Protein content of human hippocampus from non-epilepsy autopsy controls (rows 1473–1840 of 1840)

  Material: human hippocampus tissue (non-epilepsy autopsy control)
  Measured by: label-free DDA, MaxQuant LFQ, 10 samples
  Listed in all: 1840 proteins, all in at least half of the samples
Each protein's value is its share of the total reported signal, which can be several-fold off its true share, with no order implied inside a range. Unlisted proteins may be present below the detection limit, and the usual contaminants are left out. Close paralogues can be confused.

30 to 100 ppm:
ABHD12; ACADM; ACOT9; ACSL3; ADK; AGAP2; AGFG1; AGL; AMER2; ANKMY2; ANKS1B; ANXA1; AP1G1; APBA1; APEX1; APOL2.
ARL15; ARRB1; ASPA; BLMH; BPNT1; C1orf198; CAB39L; CACNB1; CALD1; CAMSAP3; CARHSP1; CARNS1; CAST; CCDC91; CDC42BPB; CDC42SE2.
CEP170B; CHGA; CIRBP; CLIC6; CLIP1; CLVS2; CNN3; COASY; COL1A1; COPS8; CORO1B; CORO7-PAM16; CPNE8/CPNE9; CPT2; CSNK2A2; CUL2.
CUL3; CXADR; CYB5B; DAAM2; DCXR; DDI2; DDX3X; DGKZ; DHX9; DNAJA4; DNAJB4; DOC2A; DPP10; EDF1; EIF3C/EIF3CL; EIF4B.
EIF4E; EPN2; ESYT1; EXOC3; EXOC4; EXOC5; EXOC8; FDXR; FERMT2; FGF1; FHIT; FLNA; FRRS1L; GABBR2; GABRB3/GABRB1/GABRB2; GAD2.
GATD1; GBE1; GGT7; GLRX; GNG10; GNG4; GPS1; GRIA3; GRIN1; GSTK1; HARS1/HARS2; HDGF; HMGCS1; HOMER3; HSD17B4; ILF2.
ITSN1; IVD; JAM3; KCTD16; KIF3A; KIF3B; KLC2; KYAT1; LAMTOR5; LGI1; LIMCH1; LIN7A; LRP1; LZIC; LZTFL1; MAP7.
MAPRE1; MARS1; MCAM; MCCC1; MEAK7; MIEN1; MINK1; MTCL3; MTDH; MVP; MYLK; MYO18A; NAP1L5; NDUFA11; NDUFAF2; NHERF2.
NONO; NRP1; OPTN; OSBP; OSBPL8; OXSR1; PARP1; PDE1B; PDIA4; PGAM2; PHACTR1; PLCL1; PLXNA1; PMVK; PON2; PPFIA2.
PPM1A; PPP1R1B; PPP1R2/PPP1R2B; PPP1R21; PRKAR1B; PRR36; PSIP1; PSMD10; RAB3GAP1; RAB3GAP2; RABEP1; RALB; RAP1A; RAP1GAP; RAP1GAP2; RAPGEF2.
RHOT1; RIMBP2; RIMS1; RNPEP; RO60; ROGDI; RPL10; RPL21; RPL27; RPL29; RPL32; RPS15A/ARL6IP1; RUVBL2; RYR2; SCAI; SCP2.
SERPINB6; SEZ6L; SHANK3; SLC25A13; SLC30A9; SLK; SMPD3; SNX4; SNX6; SORBS1; SORT1; SPART; SPR; SRPRB; TAGLN; TARS1.
THOP1; TLN1; TMEM65; TMX1; TTC7B; TXNRD1; U2AF2; UFC1; UGGT1; UQCC2; VPS28; VPS45; WASF3; WDR13; XPO7.

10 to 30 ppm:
ADISSP; ADRM1; AKAP5; AKR1C3; ANK1; ARCN1; ARFIP2; ARMC10; ASAP1; ATG7; ATP9A/ATP9B; BCAS3; BRSK1; BSCL2; C4B/C4A; CACNA2D3.
CACNB4; CAPS; CBS; CCDC124; CD99; CDV3; CELF2; CFH; CLIC1; CMAS; CNTN2; COL6A3; COPA; COPS6; CP; CPNE3.
CTNND1; DDRGK1; DDX5; DGKB; DGKG; DKK3; DLGAP1; DMD; DPP3; EFR3B; EHD2; EIF2AK2; EIF3B; EIF3E; EIF4G2; ELMO2.
EMD; ERC1; ERO1A; EXOG; FAM171A1; GABRA2; GC; HEXB; HIP1R; HLA-A; HMGN2; HNRNPUL2; HSD17B8; HTT; INPP5A; ITGB1.
ITPKA; ITPR1; KALRN; LAMB2; LAMC1; LAMTOR1; LARS1; MANF; MAP7D1; MARK1; MECP2; MLC1; MLEC; MRPL12; MTAP; MTARC2.
MXRA7; MYH14; MYO6; NACA; NCK2; NCKIPSD; NDUFAF4; NECAB1; NPLOC4; NT5E; ORM2; PCDH7; PEX19; PFAS; PGAM5; PGM3.
PGP; PLAA; PLCL2; PMPCB; POR; PPP1R9A; PRKDC; PRRT3; PSPC1; PTK2; PTPRN; RGS14; RPL14; RPL38; RPL8; RRBP1.
RTRAF; S100A11; S100A8; SCN3B; SDCBP; SEC23IP; SHANK2; SHISA6; SHISA7; SIRT5; SLC4A1; SNAP23; SNX9; SORBS2; SPARCL1; SPHKAP.
SPTB; SPTBN4; SRGAP3; SRSF7; SSB; SST; STX6; STXBP3; SYT12; TINAGL1; TJP1; TMOD1; TMX3; TMX4; TPM2; TPP2.
TRA2B; TRIM28; UBAP2L; UCHL5; UNC13A; WASHC2C/WASHC2A; YBX1; ZMPSTE24.

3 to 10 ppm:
BTBD8; CIT; CYB5R2; HDLBP; OGFRL1; PRELP; SERPINC1; SIRT3; SPTA1.